== Mpeg1 Macrophage-expressed gene 1 protein, Mus musculus ==

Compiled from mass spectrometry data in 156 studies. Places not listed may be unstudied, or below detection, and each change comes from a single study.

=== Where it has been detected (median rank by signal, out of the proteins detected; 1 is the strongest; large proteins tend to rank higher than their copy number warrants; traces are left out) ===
  MutuDC cells  no. 71 of 6400 (1 study)
  Hoxb8-derived neutrophils  no. 120 of 3900 (1 study)
  bone marrow-derived macrophages (Mus musculus with Mycobacterium avium)  no. 150 of 2100 (1 study)
  macrophages  no. 340 of 5500 (2 studies, 110 to 570)
  bone marrow-derived macrophages  no. 280 of 3600 (13 studies, middle half 130 to 470)
  Hoxb8-derived macrophages  no. 420 of 5100 (2 studies, 86 to 750)
  alveolar macrophages  no. 370 of 4000 (1 study)
  preosteoclasts  no. 460 of 5600 (1 study)
  J774A.1 cells  no. 370 of 3200 (2 studies, 180 to 560)
  splenic red pulp macrophages  no. 590 of 6400 (1 study)
  bone marrow monocytes  no. 520 of 4100 (1 study)
  monocytic MDSCs  no. 350 of 1900 (1 study)
  cultured microglia  no. 740 of 7000 (1 study)
  J774A.1 cells (Mus musculus with Mycobacterium smegmatis)  no. 200 of 430 (1 study)
  lung neutrophils  no. 630 of 4200 (1 study)
  liver-recruited macrophages  no. 680 of 4600 (1 study)
  hematopoietic progenitor cells  no. 950 of 6600 (1 study)
  spinal cord macrophages  no. 1100 of 8400 (1 study)
  bone marrow inflammatory monocytes  no. 1100 of 6700 (1 study)
  N9 microglia  no. 1200 of 6300 (1 study)
  bone marrow-derived dendritic cells (Mus musculus with Murine coronavirus)  no. 770 of 2600 (1 study)
  bone marrow-derived dendritic cells  no. 930 of 2900 (2 studies, 680 to 1200)
  AML cells  no. 1300 of 5600 (1 study)
  lineage-negative bone marrow cells  no. 1100 of 4000 (1 study)
  microglia  no. 1400 of 5600 (10 studies, middle half 580 to 2000)
  RAW264.7 cells  no. 1300 of 5100 (4 studies, 210 to 1900)
  IMG microglial cells  no. 1700 of 7700 (2 studies, 1400 to 1900)
  pulmonary artery smooth muscle cells  no. 900 of 2200 (1 study)
  spleen  no. 1500 of 6300 (12 studies, middle half 1100 to 2100)
  synovial fluid cells  no. 1100 of 3100 (1 study)
  gonadal white adipocytes  no. 1700 of 7600 (1 study)
  dorsal root ganglion macrophages  no. 860 of 1900 (1 study)
  RAW264.7 cells (Mus musculus with Streptococcus suis)  no. 1100 of 2800 (1 study)
  blood myeloid cells  no. 1700 of 6000 (1 study)
  cecal submucosal edema  no. 1100 of 2100 (1 study)
  bone marrow  no. 1700 of 4400 (4 studies, 1500 to 3600)
  B cells  no. 2200 of 7500 (1 study)
  jejunum  no. 2300 of 7600 (2 studies, 1100 to 3400)
  thymus  no. 2300 of 7900 (2 studies, 1500 to 3100)
  peritoneal macrophages  no. 2200 of 6800 (1 study)
  lung tumor  no. 2000 of 5500 (1 study)
  immortalized bone marrow-derived macrophages  no. 1800 of 4300 (4 studies, 540 to 3100)
  peritoneal mast cells  no. 1900 of 4700 (1 study)
  visceral adipose tissue  no. 2700 of 8700 (1 study)
  femur  no. 2400 of 6200 (1 study)
  naive CD4+ T cells  no. 1700 of 3100 (1 study)
  forearm bone  no. 2500 of 6400 (1 study)
  calvaria  no. 2100 of 4600 (1 study)
  cecum  no. 2100 of 4200 (1 study)
  pelvis  no. 2500 of 6100 (1 study)
  peritoneal exudate cells  no. 2300 of 4700 (1 study)
  testis  no. 3500 of 8900 (2 studies, 3200 to 3700)
  liver sinusoidal endothelial cells  no. 3100 of 6500 (1 study)
  bone marrow neutrophils  no. 2500 of 4100 (2 studies, 2000 to 3000)
  liver  no. 3300 of 6500 (16 studies, middle half 3000 to 4400)
  immortalized macrophages  no. 2900 of 4900 (1 study)
  lung  no. 3500 of 6500 (12 studies, middle half 3000 to 4100)
  colon  no. 4100 of 8800 (3 studies, 3800 to 5100)
  ovary  no. 3400 of 5900 (1 study)
  blood progenitor cells  no. 4200 of 8300 (1 study)
  epididymal white adipose tissue  no. 3400 of 5500 (2 studies, 3300 to 3500)
  small intestine  no. 3900 of 6900 (1 study)
  cortical astrocytes  no. 3800 of 6500 (1 study)
  brown adipose tissue  no. 3900 of 6600 (2 studies, 3200 to 4600)
  subcutaneous adipose tissue  no. 4500 of 8700 (1 study)
  CD4+ T cells  no. 4200 of 7100 (3 studies, 2700 to 4200)
  NSC-34 cells  no. 4100 of 6300 (1 study)
  subcutaneous white adipose tissue  no. 4500 of 6900 (2 studies, 3800 to 5200)
  intestine  no. 4900 of 8000 (1 study)
  forebrain  no. 4800 of 7600 (1 study)

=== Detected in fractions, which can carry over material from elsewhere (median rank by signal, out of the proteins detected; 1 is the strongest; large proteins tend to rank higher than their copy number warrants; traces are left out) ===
  splenic dendritic cells, intracellular compartment  no. 33 of 1500 (1 study)
  bone marrow-derived macrophages, phagosomes  no. 73 of 2100 (1 study)
  splenic dendritic cells, plasma membrane  no. 68 of 1400 (1 study)
  bone marrow, membranes  no. 230 of 8500 (1 study)
  RAW264.7 cells, phagosomes  no. 220 of 2800 (1 study)
  J774 macrophages, light membranes  no. 230 of 3100 (1 study)
  macrophages, ribosomes  no. 250 of 1400 (1 study)
  spleen, integral membranes  no. 470 of 2200 (1 study)
  heart, mitochondria  no. 570 of 3000 (1 study)
  bone marrow, cytoplasm  no. 1000 of 7300 (1 study)

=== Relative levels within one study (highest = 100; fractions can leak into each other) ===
  lung 100, spleen 37, thymus 11
  cultured microglia 100, microglia 26, BV-2 cells 1
  spleen 100, liver 82, bone marrow 59, lung 52, down to stomach 15

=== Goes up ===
  adipocyte-derived extracellular vesicles from epididymal white adipose tissue of male C57BL/6J mice, isolated by ultracentrifugation; obese vs lean mice, ultracentrifugation-isolated AdEVs: 2.9x (n=4)
  CD19+ B cells sorted from lymph nodes of adult C57BL/6 mice; LPS and IL-4 (24 h) vs naive: quantified only in LPS + IL-4 (n=3)
  B cells purified from lymph nodes of adult C57BL/6 mice; anti-CD40 (40 h) vs naive: quantified only in CD40 (n=3)
  B cells purified from lymph nodes of adult C57BL/6 mice; anti-CD40 + IL-4 (40 h) vs naive: quantified only in CD40 + IL-4 (n=3)
  B cells purified from lymph nodes of adult C57BL/6 mice; anti-IgM (40 h) vs naive: quantified only in IgM (n=3)
  B cells purified from lymph nodes of adult C57BL/6 mice; anti-IgM + anti-CD40 (40 h) vs naive: quantified only in IgM + CD40 (n=3); this study has 2 more such comparisons
  FACS-sorted blood progenitor cells from mice; GATA-2 -77 enhancer mutant vs wild type: 1.8x (n=3)
  tibial bone marrow of adult male C57BL/6JCrl mice; adenine-induced chronic kidney disease vs control diet, both vehicle-treated: 1.7x (n=5)
  cytoplasmic fraction of bone marrow cells from INR leukemic mice co-cultured with bone marrow endothelial cells; Compound 27 Elovl1 inhibitor (5 days) vs vehicle: 4.7x (n=3)
  membrane fraction of bone marrow cells from INR leukemic mice co-cultured with bone marrow endothelial cells; Compound 27 Elovl1 inhibitor (7 days) vs vehicle: 4.1x (n=3)
  corpus callosum of mice; lysolecithin lesion at 7 dpi vs no injection: quantified only in 7 dpi (n=4)
  corpus callosum of mice; lysolecithin lesion at 14 dpi vs no injection: quantified only in 14 dpi (n=5)
  distal colon of mice; treated vs untreated: 3x (n=8)
  L3-5 dorsal root ganglia of 12-week-old male mice; spared nerve injury vs sham, 14 days after surgery: 1.6x (n=5)
  epididymal visceral white adipose tissue of mice; 8 weeks high-fat diet vs 8 weeks regular chow: 6.1x (n=5)
  epididymal visceral white adipose tissue of mice; 4 weeks high-fat diet then 4 weeks chow vs 8 weeks regular chow: 15x (n=5)
  neutrophils differentiated from mouse Hoxb8 cells for 4 days vs mouse Hoxb8 cell-derived progenitors, before differentiation; day 4 neutrophils vs day 0 progenitors, control cells: 510x (n=3)
  immortalised bone marrow-derived macrophages (iBMDM) from mice, control sgRNA; LPS (12 h) vs untreated: 1.7x (n=4)
  immortalized bone-marrow-derived macrophages from mice; extracellular Kdo2-lipid A (1 ng/mL, 24 h) vs untreated: 2.3x (n=3)
  immortalized bone-marrow-derived macrophages from mice; transfected Kdo2-lipid A (1 ng/mL, 24 h) vs untreated: 1.8x (n=3)
  immortalized bone-marrow-derived macrophages from mice; Pam3CSK4 priming then transfected Kdo2-lipid A vs untreated: 4.5x (n=3)
  immortalized bone-marrow-derived macrophages from mice; Pam3CSK4 priming then transfected lipid IVa vs untreated: 2.8x (n=3)
  J774.2 mouse macrophage cells; Mycobacterium tuberculosis infection (MOI 5, 24 h) vs uninfected: 1.5x (n=3)
  kidney of adult male C57BL/6 mice; sepsis-associated acute kidney injury vs sepsis without kidney injury, both 24 h after LPS: 2.6x (n=6)
  kidney of mice with hepatocyte-specific Uox deletion and control mice; liver-specific Uox knockout vs control: 2.3x (n=6)
  leukemia stem cell-enriched GFP+Kit+ bone marrow cells from mice transplanted with LSK cells transduced with an oncogene; AML1-ETO-driven vs MLL-AF9-driven leukemia: 5x (n=4)
  Lin-negative leukemia stem cells sorted from spleens of leukemic mice; Slc6a6 (TauT) knockout vs wild type: 5.8x (n=5)
  mitochondria isolated from liver of adult C3H/HeJ mice; DEN-induced tumor vs saline-treated liver: 7.6x (n=8)
  mitochondria isolated from liver of adult C3H/HeJ mice; DEN-induced tumor vs nontumor tissue of DEN-treated mice: 2.8x (n=9)
  liver of BALB/c nude mice; SEKI melanoma xenograft cachexia vs tumour-free controls, females: 1.5x (n=2)
  liver of BALB/c nude mice; SEKI melanoma xenograft cachexia vs tumour-free controls, males: 1.6x (n=2)
  liver of mice; CDAHFD vs regular chow: 2.8x (n=6)
  liver of male C57BL/6 mice; CCl4 vs olive oil control: 2x (n=3)
  livers of adult female mice after 24 h fasting; hepatocyte Tsc1 knockout with RagA GTP vs wild type: 2x (n=4)
  liver of mice; advanced NASH (fibrotic) vs normal: 3.2x (n=8)
  liver of adult mice fed a high-fat, high-fructose, high-cholesterol (HFFC) diet; arachidonic acid-rich ARASCO oil diet vs standard HFFC diet, in Faah S268D knock-in mice: 1.5x (n=7)
  cytoplasmic fraction of livers from 3-month-old C57BL/6 mice; hepatocyte-specific Atg7 knockout vs control: 7.5x
  cytoplasmic fraction of livers from 3-month-old C57BL/6 mice; hepatocyte Atg7 knockout with p62 S351A vs control: 6.8x
  cytoplasmic fraction of livers from 3-month-old C57BL/6 mice; hepatocyte Atg7 knockout with p62 T352A vs control: 4x
  liver of adult male mice; fast food-mimicking diet vs low-fat diet, both at 22 °C for 16 weeks: 1.6x (n=6)
  liver of adult male mice; fast food-mimicking diet vs low-fat diet, both at 22 °C for 24 weeks: 2.4x (n=6)
  lung tissue of mice; bleomycin-induced fibrosis at day 28 vs healthy day 0: 2.2x (n=4)
  lung tissue of mice; bleomycin vs saline, in Vcan heterozygous mice: 9.3x (n=3)
  CD11b-positive microglia isolated from cerebrum of mice; APP NL-G-F knock-in vs wild type, 6 months old: 1.7x (n=3)
  CD11b-positive microglia isolated from cerebrum of mice; APP NL-G-F knock-in vs wild type, 12 months old: 2.2x (n=3)
  acutely isolated (CD11b MACS) microglia from mice; Cln3Δex7/8 homozygous vs control, at 12 months of age: 1.6x (n=4)
  Wnk1 fl/- MLL-AF9 mouse leukaemia cells grown in culture; 4-hydroxytamoxifen-induced Wnk1 deletion vs ethanol: 1.3x (n=4)
  MutuDC dendritic cell line from mouse; bafilomycin A1 vs mock: 1.8x (n=3)
  pancreas of mice; cerulein-induced acute pancreatitis vs sham: 5x (n=6)
  proximal colon of mice; treated vs untreated: 2.7x (n=8)
  phagosomes isolated from RAW264.7 mouse macrophages; IFN-γ activation vs resting: 5.5x (n=3)
  RAW264.7-Dox-Cas9 mouse macrophage cells with Cas9 induced by doxycycline; LPS vs untreated, in ROSA control knockout cells: 1.8x (n=3)
  right ventricle of mice; Pkp2 conditional knockout vs control: 1.7x (n=5)
  sciatic nerve of 4-week-old female mice; spared nerve injury vs sham surgery, 7 days after: 2x (n=6)
  back skin of adult mice; imiquimod with vehicle gel vs vehicle gel only: 2.4x (n=6)
  spleen of C57BL/6J mice; 4 weeks vs 1 week of age: 2.2x (n=10)

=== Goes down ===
  primary B cells from mouse lymph nodes, activated in culture; rapamycin vs no rapamycin, both with anti-IgM + anti-CD40 + IL-4: quantified only in IgM+CD40+IL-4 (n=3)
  splenic CD23+ B cells from mice, purified and stimulated in vitro; TLR9 ligand added vs none, in wild-type B cells stimulated with anti-IgM and anti-CD40: 6.1x (n=4)
  splenic CD23+ B cells from mice, purified and stimulated in vitro; TLR9 ligand added vs none, in Rock1 knockout B cells stimulated with anti-IgM and anti-CD40: 6.3x (n=4)
  immortalized adult-derived mouse microglial (IMG) cells; interleukin-4 (24 h) vs untreated, in wild type cells: 2.7x (n=3)
  immortalized adult-derived mouse microglial (IMG) cells; interleukin-4 (24 h) vs untreated, in Kdm5b knockout cells: 2.6x (n=3)
  immortalized adult-derived mouse microglial (IMG) cells; Kdm5b knockout pool vs wild type, both untreated: 1.8x (n=3)
  immortalized adult-derived mouse microglial (IMG) cells; Kdm5b knockout pool vs wild type, both with 50 mM ethanol for 24 h: 1.6x (n=3); this study has 2 more such comparisons
  liver of male C57BL/6 mice; NPLC0393 vs no NPLC0393, both with CCl4: 1.8x (n=3)
  mouse macrophages in culture; Neisseria OMVs (50 µg/mL, 24 h) vs PBS: 1.6x (n=3)
  purified monocytic myeloid-derived suppressor cells differentiated ex vivo from bone marrow of C57BL/6 mice vs ex vivo differentiated bone marrow-derived myeloid cells of C57BL/6 mice cultured in B16F0-MCSF conditioned medium; monocytic MDSC vs TAM: 3.3x (n=3)
  mouse RAW264.7 macrophage cell line; IL-4 (48 h) vs untreated: 5x (n=3, technical repeats)
  RAW264.7-Dox-Cas9 mouse macrophage cells with Cas9 induced by doxycycline; Psmb7 knockout vs ROSA control knockout, both stimulated with LPS: 1.8x (n=3)
  splenic B cells from adult C57BL/6J mice; fluvastatin pre-treatment vs none, both LPS + IL-4 in normal medium: 2.3x (n=4)
  subcutaneous white adipose tissue of male C57BL/6J mice; cold (5 °C) vs thermoneutral (30 °C), 3 weeks: 2x (n=5)

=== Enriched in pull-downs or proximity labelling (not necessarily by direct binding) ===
  lysosome immunoprecipitates from liver of adult mice; LysoTag (L+) lysosome IP vs control (L-) IP: 43x (n=3)
  anti-FLAG pull-downs from conditionally immortalized mouse podocytes (hsMPs) expressing 3XFLAG-tagged protein; 3XFLAG-YAP pull-down vs 3XFLAG-Ruby pull-down: quantified only in YAP bait (n=5)
  anti-FLAG pull-downs from conditionally immortalized mouse podocytes (hsMPs) expressing 3XFLAG-tagged protein; 3XFLAG-TAZ pull-down vs 3XFLAG-Ruby pull-down: quantified only in TAZ bait (n=5)

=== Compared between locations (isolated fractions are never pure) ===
  Mus musculus; lung vs kidney: quantified only in lung (n=3)
  Mus musculus; pDC vs cDC2: 4.8x higher (n=4)